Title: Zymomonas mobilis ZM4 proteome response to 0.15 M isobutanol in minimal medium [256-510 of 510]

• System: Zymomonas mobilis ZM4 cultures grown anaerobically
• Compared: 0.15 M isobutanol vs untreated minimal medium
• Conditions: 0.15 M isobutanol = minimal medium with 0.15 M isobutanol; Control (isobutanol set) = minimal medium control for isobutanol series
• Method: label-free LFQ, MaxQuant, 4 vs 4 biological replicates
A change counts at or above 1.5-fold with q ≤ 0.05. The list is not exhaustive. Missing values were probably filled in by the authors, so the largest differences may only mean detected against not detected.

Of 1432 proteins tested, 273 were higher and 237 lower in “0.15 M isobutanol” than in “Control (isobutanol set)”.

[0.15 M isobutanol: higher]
• ZMO0910 (ABC transporter related protein)	2x, 4/4 agree
• glnD (Bifunctional uridylyltransferase/uridylyl-removing enzyme)	2x, 4/4 agree
• ZMO1636 (Import inner membrane translocase subunit Tim44)	2x, 4/4 agree
• ZMO1998	2x, 4/4 agree
• ZMO1544 (Cobaltochelatase subunit CobS)	2x, 4/4 agree
• ZMO1021 (Alpha/beta fold family hydrolase-like protein)	2x, 4/4 agree
• ZMO0341 (Short-chain dehydrogenase/reductase SDR)	2x, 4/4 agree
• ZMO1399 (Fatty acid hydroxylase)	2x, 4/4 agree
• ZMO1043 (LemA family protein)	2x, 4/4 agree
• ZMO0978 (Periplasmic binding protein)	2x, 4/4 agree
• ZMO1916 (Uncharacterized protein)	1.9x, 4/4 agree
• ZMO0478 (Two component transcriptional regulator, winged helix family)	1.9x, 4/4 agree
• ZMO0736 (Biotin carboxyl carrier protein of acetyl-CoA carboxylase)	1.9x, 4/4 agree
• ZMO1989 (Methylated-DNA/protein-cysteine methyltransferase)	1.9x, 4/4 agree
• cysS (Cysteine--tRNA ligase)	1.9x, 4/4 agree
• adhA (Alcohol dehydrogenase 1)	1.9x, 4/4 agree
• ZMO0965 (Efflux pump membrane protein)	1.9x, 4/4 agree
• ZMO0070 (Glutaredoxin, GrxB family)	1.9x, 4/4 agree
• ZMO1353 (UPF0303 protein ZMO1353)	1.9x, 4/4 agree
• ZMO1305 (BMFP domain-containing protein YqiC)	1.9x, 4/4 agree
• ZMO0559 (ATPase)	1.9x, 4/4 agree
• ZMO1696 (Zinc-type alcohol dehydrogenase-like protein)	1.9x, 4/4 agree
• ZMO0916 (Heavy metal transport/detoxification protein)	1.9x, 4/4 agree
• ZMO0312 (Amidohydrolase)	1.9x, 4/4 agree
• ZMOp223	1.9x, 4/4 agree
• ZMO0980 (Beta sliding clamp)	1.9x, 4/4 agree
• ZMO0306 (Glycosyl transferase group 1)	1.9x, 4/4 agree
• ZMO1641 (DUF4136 domain-containing protein)	1.9x, 4/4 agree
• ZMO1701 (Outer membrane lipoprotein carrier protein LolA)	1.9x, 4/4 agree
• ZMO1543 (Cobaltochelatase subunit CobT)	1.9x, 4/4 agree
• ZMO1337 (Putative quercetin 2,3-dioxygenase ZMO1337)	1.9x, 4/4 agree
• ZMO1682 (Aminotransferase)	1.9x, 4/4 agree
• ZMO1488	1.9x, 4/4 agree
• ZMOp328	1.8x, 4/4 agree
• ZMO1027 (Anaerobic ribonucleoside-triphosphate reductase activating protein)	1.8x, 4/4 agree
• ZMO1130 (CinA domain protein)	1.8x, 4/4 agree
• proA (Gamma-glutamyl phosphate reductase)	1.8x, 4/4 agree
• ZMO1734 (CDP-glycerol:poly(Glycerophosphate) glycerophosphotransferase)	1.8x, 4/4 agree
• ZMO1578 (Short-chain dehydrogenase/reductase SDR)	1.8x, 4/4 agree
• sacA (Sucrose-6-phosphate hydrolase)	1.8x, 4/4 agree
• ZMO1271 (uroporphyrinogen-III C-methyltransferase)	1.8x, 4/4 agree
• ZMO0759	1.8x, 4/4 agree
• ZMO0169 (Short-chain dehydrogenase/reductase SDR)	1.8x, 4/4 agree
• ZMO1400 (N-acetyltransferase domain-containing protein)	1.8x, 4/4 agree
• secB (Protein-export protein SecB)	1.8x, 4/4 agree
• ZMO1603 (Beta-lactamase hydrolase-like protein phosphatase-like domain-containing protein)	1.8x, 4/4 agree
• clpX (ATP-dependent Clp protease ATP-binding subunit ClpX)	1.8x, 4/4 agree
• ZMO1164 (Phosphate regulon transcriptional regulatory protein PhoB)	1.8x, 4/4 agree
• ZMO0889 (Aldose 1-epimerase)	1.8x, 4/4 agree
• ZMO0043 (Nucleoside triphosphate pyrophosphatase)	1.8x, 4/4 agree
• ZMO0976 (Mutant aldo/keto reductase)	1.8x, 4/4 agree
• ZMO0777 (Beta-lactamase domain protein)	1.8x, 4/4 agree
• ZMO0940 (Transcriptional regulator, MarR family)	1.8x, 4/4 agree
• ZMO0920 (C-type lysozyme inhibitor domain-containing protein)	1.7x, 4/4 agree
• ZMO1875 (Aldolase)	1.7x, 4/4 agree
• ZMO1602 (Acyl-CoA:diacylglycerol acyltransferase)	1.7x, 4/4 agree
• ZMO1704 (Peptidase S16 lon domain protein)	1.7x, 4/4 agree
• ZMO0354	1.7x, 4/4 agree
• ZMO1415 (Scaffold protein Nfu/NifU)	1.7x, 4/4 agree
• ZMO1107 (Transcriptional regulator, AsnC family)	1.7x, 4/4 agree
• ZMO0057 (Phage protein)	1.7x, 4/4 agree
• ZMO0353 (4-diphosphocytidyl-2C-methyl-D-erythritol synthase)	1.7x, 4/4 agree
• ZMO0022 (Cysteine-rich domain-containing protein)	1.7x, 4/4 agree
• ZMO0748 (Cysteine synthase)	1.7x, 4/4 agree
• ZMO0037 (PTS IIA-like nitrogen-regulatory protein PtsN)	1.7x, 4/4 agree
• ZMOp212	1.7x, 4/4 agree
• ZMO1818 (4Fe-4S ferredoxin iron-sulfur binding domain protein)	1.7x, 4/4 agree
• ZMO0435 (17 kDa surface antigen)	1.7x, 4/4 agree
• tilS (tRNA(Ile)-lysidine synthase)	1.7x, 4/4 agree
• ZMO0760 (Glyoxalase/bleomycin resistance protein/dioxygenase)	1.7x, 4/4 agree
• pdhA (Pyruvate dehydrogenase E1 component subunit alpha)	1.7x, 4/4 agree
• ZMO1909 (DUF177 domain-containing protein)	1.7x, 4/4 agree
• ZMO1771 (Iron-containing alcohol dehydrogenase)	1.7x, 4/4 agree
• ZMO0112 (PepSY domain-containing protein)	1.7x, 4/4 agree
• ZMO0797 (Short-chain dehydrogenase/reductase SDR)	1.7x, 4/4 agree
• ZMO0428 (FeS assembly SUF system protein)	1.7x, 4/4 agree
• ZMO1579 (Hydrolases of the alpha/beta superfamily K06889)	1.7x, 4/4 agree
• ZMO1410 (Bacterioferritin)	1.7x, 4/4 agree
• rnc (Ribonuclease 3)	1.7x, 4/4 agree
• ZMO1612 (Toluene tolerance family protein)	1.7x, 4/4 agree
• ZMO1859 (Carbohydrate-selective porin OprB)	1.7x, 4/4 agree
• ZMO1919 (Thiol-disulfide isomerase)	1.7x, 4/4 agree
• ZMO0258 (histidine kinase)	1.7x, 4/4 agree
• pdhB (Pyruvate dehydrogenase E1 component subunit beta)	1.7x, 4/4 agree
• ihfA (Integration host factor subunit alpha)	1.7x, 4/4 agree
• ZMO1041 (NUDIX hydrolase)	1.7x, 4/4 agree
• ZMO1303	1.7x, 4/4 agree
• ispE (4-diphosphocytidyl-2-C-methyl-D-erythritol kinase)	1.7x, 4/4 agree
• ZMO0265 (Uncharacterized protein)	1.7x, 4/4 agree
• ZMO1689 (Dihydroorotase, multifunctional complex type)	1.7x, 4/4 agree
• ZMO1131 (Cyclase/dehydrase)	1.6x, 4/4 agree
• ZMO0758 (Isochorismatase hydrolase)	1.6x, 4/4 agree
• ZMO0139 (Aminoglycoside phosphotransferase)	1.6x, 4/4 agree
• ZMO0680	1.6x, 4/4 agree
• ZMO1211 (Pyridine nucleotide-disulfide oxidoreductase dimerization region)	1.6x, 4/4 agree
• ZMO1097 (Thioredoxin)	1.6x, 4/4 agree
• ZMO0205 (NAD-dependent epimerase/dehydratase)	1.6x, 4/4 agree
• rnhB (Ribonuclease HII)	1.6x, 4/4 agree
• secA (Protein translocase subunit SecA)	1.6x, 4/4 agree
• ZMO0818 (6-carboxy-5,6,7,8-tetrahydropterin synthase)	1.6x, 4/4 agree
• ZMO0712	1.6x, 4/4 agree
• ZMO1673 (Aldo/keto reductase)	1.6x, 4/4 agree
• ZMO1137 (Phosphoserine phosphatase)	1.6x, 4/4 agree
• dgtP (Deoxyguanosinetriphosphate triphosphohydrolase-like protein)	1.6x, 4/4 agree
• astB (N-succinylarginine dihydrolase)	1.6x, 4/4 agree
• ZMO1609 (Uncharacterized protein)	1.6x, 4/4 agree
• ZMO0918 (Catalase)	1.6x, 4/4 agree
• ZMO0909 (Glycosyl transferase group 1)	1.6x, 4/4 agree
• ZMO0021 (4Fe-4S ferredoxin-type domain-containing protein)	1.6x, 4/4 agree
• ZMO1801 (Integration host factor subunit beta)	1.6x, 4/4 agree
• ZMO0469 (Uncharacterized protein)	1.6x, 4/4 agree
• ZMO1341 (Metalloprotease)	1.6x, 4/4 agree
• ZMOp415	1.6x, 4/4 agree
• ZMO1242 (Uncharacterized protein ZMO1242)	1.6x, 4/4 agree
• ZMO1480 (Electron transfer flavoprotein subunit beta)	1.6x, 4/4 agree
• ZMO1489 (3-deoxy-D-manno-octulosonate cytidylyltransferase)	1.6x, 4/4 agree
• ZMO1921	1.6x, 4/4 agree
• ZMO0427 (Cysteine desulfurase)	1.6x, 4/4 agree
• ZMO1772 (NAD(P)H quinone oxidoreductase, PIG3 family)	1.6x, 4/4 agree
• ZMO1913	1.6x, 4/4 agree
• ZMO0309 (Uncharacterized oxidoreductase YghA)	1.6x, 4/4 agree
• glk (Glucokinase)	1.6x, 4/4 agree
• ZMO1773 (Aldo/keto reductase)	1.6x, 4/4 agree
• yacG (DNA gyrase inhibitor YacG)	1.6x, 4/4 agree
• ZMO1177 (Regulatory protein VirG)	1.6x, 4/4 agree
• tatA (Sec-independent protein translocase protein TatA)	1.6x, 4/4 agree
• ZMO1574 (Transcriptional regulator, LysR family)	1.6x, 4/4 agree
• ZMO1703 (Ubiquinone biosynthesis hydroxylase, UbiH/UbiF/VisC/COQ6 family)	1.6x, 4/4 agree
• ZMOp202	1.6x, 4/4 agree
• pdhC (Dihydrolipoyllysine-residue acetyltransferase component of pyruvate dehydrogenase complex)	1.5x, 4/4 agree
• ZMO1391 (Diacylglycerol kinase catalytic region)	1.5x, 4/4 agree
• ZMO1917 (8-amino-7-oxononanoate synthase)	1.5x, 4/4 agree
• ZMO0471 (Transcriptional regulator, LysR family)	1.5x, 4/4 agree
• ZMO1207 (Nitrilase/cyanide hydratase and apolipoprotein N-acyltransferase)	1.5x, 4/4 agree
• ZMO0339 (Phosphomannomutase)	1.5x, 4/4 agree
• pdxA (4-hydroxythreonine-4-phosphate dehydrogenase)	1.5x, 4/4 agree
• ZMO1589 (TIR protein)	1.5x, 4/4 agree
• ZMOp111	1.5x, 4/4 agree
• ZMO1659	1.5x, 4/4 agree
• ZMO0475 (Riboflavin synthase)	1.5x, 4/4 agree
• dnaJ (Chaperone protein DnaJ)	1.5x, 4/4 agree
• ZMO1556 (Glutamate--cysteine ligase)	1.5x, 4/4 agree
• edd (Phosphogluconate dehydratase)	1.5x, 4/4 agree
• ZMO1170 (Antibiotic biosynthesis monooxygenase)	1.5x, 4/4 agree
• ZMO0325 (Beta-barrel assembly complex subunit BamF)	1.5x, 4/4 agree
• ZMO0230 (ABC transporter related protein)	1.5x, 4/4 agree

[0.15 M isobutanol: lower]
• ZMO0131 (Metallophosphoesterase)	2x, 4/4 agree
• ZMO0718	2x, 4/4 agree
• ybeY (Endoribonuclease YbeY)	2x, 4/4 agree
• ZMO1685 (D-3-phosphoglycerate dehydrogenase)	2x, 4/4 agree
• ZMO1140 (Acetolactate synthase small subunit)	2x, 4/4 agree
• ZMO0606 (Flagellar protein FlgJ N-terminal domain-containing protein)	2x, 4/4 agree
• ZMO1890 (Mitochondrial processing peptidase-like protein)	2x, 4/4 agree
• ZMO1013 (dTTP/UTP pyrophosphatase)	2x, 4/4 agree
• ZMO0613 (Flagellar basal-body rod protein FlgC)	2x, 4/4 agree
• ZMO0346 (Ammonium transporter)	2x, 4/4 agree
• ZMO1149 (Zinc metalloprotease)	2x, 4/4 agree
• ZMO0619 (Flagella basal body P-ring formation protein FlgA)	2x, 4/4 agree
• ZMO0809 (UPF0235 protein ZMO0809)	2x, 4/4 agree
• ZMO0039	2x, 4/4 agree
• ZMO1451 (Purine nucleoside permease)	2x, 4/4 agree
• ZMO0687 (Thiamine pyrophosphate protein TPP binding domain protein)	1.9x, 4/4 agree
• ZMO0874 (Hopanoid biosynthesis associated radical SAM protein HpnH)	1.9x, 4/4 agree
• ZMO0654 (Chitooligosaccharide deacetylase)	1.9x, 4/4 agree
• ZMO2017 (Capsule biosynthesis phosphatase)	1.9x, 4/4 agree
• ZMO0221 (Transcriptional regulator, CarD family)	1.9x, 4/4 agree
• ZMO0657 (Arginine/ornithine succinyltransferase subunit)	1.9x, 4/4 agree
• ZMO0747 (DUF3617 family protein)	1.9x, 4/4 agree
• ZMO0643 (Flagellar motor switch protein FliM)	1.9x, 4/4 agree
• ZMO1845 (PhnA protein)	1.9x, 4/4 agree
• ZMO1025 (Anaerobic ribonucleoside-triphosphate reductase)	1.9x, 4/4 agree
• ZMO0278 (3'-5' exonuclease)	1.9x, 4/4 agree
• tsaD (tRNA N6-adenosine threonylcarbamoyltransferase)	1.9x, 4/4 agree
• ZMO0970 (Purine nucleoside permease)	1.9x, 4/4 agree
• clpS (ATP-dependent Clp protease adapter protein ClpS)	1.9x, 4/4 agree
• ZMO1652 (2-nitropropane dioxygenase NPD)	1.8x, 4/4 agree
• nifH (Nitrogenase iron protein)	1.8x, 4/4 agree
• ZMO0499 (Penicillin-binding protein, 1A family)	1.8x, 4/4 agree
• ZMO0411	1.8x, 4/4 agree
• ZMO1507	1.8x, 4/4 agree
• ZMO1896	1.8x, 4/4 agree
• ZMO1248 (DUF3617 family protein)	1.8x, 4/4 agree
• ZMO1897	1.8x, 4/4 agree
• ZMO0926 (Mammalian cell entry related domain protein)	1.8x, 4/4 agree
• rluD (Ribosomal large subunit pseudouridine synthase D)	1.8x, 4/4 agree
• rpsT (Small ribosomal subunit protein bS20)	1.8x, 4/4 agree
• ZMO1622	1.8x, 4/4 agree
• ZMO1495 (Corrinoid adenosyltransferase)	1.8x, 4/4 agree
• ZMO0495 (Translocation and assembly module TamB C-terminal domain-containing protein)	1.8x, 4/4 agree
• ZMO1429 (RND efflux system, outer membrane lipoprotein, NodT family)	1.8x, 4/4 agree
• ZMO1895 (PfkB domain protein)	1.8x, 4/4 agree
• ZMO0655 (adenosine deaminase)	1.8x, 4/4 agree
• ZMO1540 (FeoA family protein)	1.8x, 4/4 agree
• ZMO1388 (Glutathione hydrolase proenzyme)	1.8x, 4/4 agree
• ZMO0222 (DUF1330 domain-containing protein)	1.8x, 4/4 agree
• ahcY (Adenosylhomocysteinase)	1.7x, 4/4 agree
• ZMO0508 (GCN5-related N-acetyltransferase)	1.7x, 4/4 agree
• dxs2 (1-deoxy-D-xylulose-5-phosphate synthase 2)	1.7x, 4/4 agree
• xseB (Exodeoxyribonuclease 7 small subunit)	1.7x, 4/4 agree
• ZMO0972 (Hopanoid biosynthesis associated glycosyl transferase protein HpnI)	1.7x, 4/4 agree
• ZMO1423 (Peptidase M16 domain protein)	1.7x, 4/4 agree
• ZMO0219 (Helicase domain protein)	1.7x, 4/4 agree
• ZMO1068 (Preprotein translocase subunit SecD)	1.7x, 4/4 agree
• ZMO1718 (Uncharacterized protein)	1.7x, 4/4 agree
• ZMOp418	1.7x, 4/4 agree
• obg (GTPase Obg)	1.7x, 4/4 agree
• ZMO1684 (phosphoserine transaminase)	1.7x, 4/4 agree
• truA (tRNA pseudouridine synthase A)	1.7x, 4/4 agree
• ZMO0227	1.7x, 4/4 agree
• ZMO1927 (Signal peptide peptidase SppA, 67K type)	1.7x, 4/4 agree
• rpsR (Small ribosomal subunit protein bS18)	1.7x, 4/4 agree
• ZMO1430 (Efflux transporter, RND family, MFP subunit)	1.7x, 4/4 agree
• ZMO0776 (Methyltransferase type 12)	1.7x, 4/4 agree
• ZMO1811	1.7x, 4/4 agree
• ZMO1753 (ferredoxin--NADP(+) reductase)	1.7x, 4/4 agree
• ZMOp129	1.6x, 4/4 agree
• ZMO1402 (Iron-sulfur cluster assembly accessory protein)	1.6x, 4/4 agree
• ZMO1967 (beta-lactamase)	1.6x, 4/4 agree
• ZMO0958 (Cytochrome c1)	1.6x, 4/4 agree
• ZMO1996	1.6x, 4/4 agree
• ZMO1962 (histidine kinase)	1.6x, 4/4 agree
• ZMO1764 (ErfK/YbiS/YcfS/YnhG family protein)	1.6x, 4/4 agree
• ZMO1746 (Methionine synthase)	1.6x, 4/4 agree
• ilvC (Ketol-acid reductoisomerase (NADP(+)))	1.6x, 4/4 agree
• ZMO0270 (Uncharacterized protein)	1.6x, 4/4 agree
• ZMO1393 (Permease YjgP/YjgQ family protein)	1.6x, 4/4 agree
• mscL (Large-conductance mechanosensitive channel)	1.6x, 4/4 agree
• ZMO1934 (N-6 DNA methylase)	1.6x, 4/4 agree
• ZMO1925 (Peptidase U32)	1.6x, 4/4 agree
• ZMO1299 (Capsular polysaccharide biosynthesis protein)	1.6x, 4/4 agree
• hpnD (Presqualene diphosphate synthase)	1.6x, 4/4 agree
• rpmA (Large ribosomal subunit protein bL27)	1.6x, 4/4 agree
• ZMO1745 (Methionine synthase)	1.6x, 4/4 agree
• gmk (Guanylate kinase)	1.6x, 4/4 agree
• ZMO1408 (Peptidase S9B dipeptidylpeptidase IV domain protein)	1.6x, 4/4 agree
• ZMO0244 (Histone family protein DNA-binding protein)	1.6x, 4/4 agree
• gntP (Gluconate permease)	1.6x, 4/4 agree
• ZMO0865 (Replicative DNA helicase)	1.6x, 4/4 agree
• ZMO1125 (histidine kinase)	1.5x, 4/4 agree
• valS (Valine--tRNA ligase)	1.5x, 4/4 agree
• ZMO0746 (SH3-like domain-containing protein)	1.5x, 4/4 agree
• surE (5'-nucleotidase SurE)	1.5x, 4/4 agree
• ZMO1933 (Type I restriction modification DNA specificity domain-containing protein)	1.5x, 4/4 agree
• ZMO1519	1.5x, 4/4 agree
• ZMO0277 (Lipopolysaccharide export system protein LptC)	1.5x, 4/4 agree
• ZMO0563 (chorismate mutase)	1.5x, 4/4 agree
• alaS (Alanine--tRNA ligase)	1.5x, 4/4 agree
• ZMO1717 (TonB family protein)	1.5x, 4/4 agree
• ZMO1000	1.5x, 4/4 agree
• ZMO1776 (Aminopeptidase)	1.5x, 4/4 agree
• ZMO0710 (DUF2066 domain-containing protein)	1.5x, 4/4 agree
• ZMO0243 (Uncharacterized protein)	1.5x, 4/4 agree
• ZMO0143 (ABC transporter related protein)	1.5x, 4/4 agree
• purL (Phosphoribosylformylglycinamidine synthase subunit PurL)	1.5x, 4/4 agree
• ZMO1422 (Peptidase M16 domain protein)	1.5x, 4/4 agree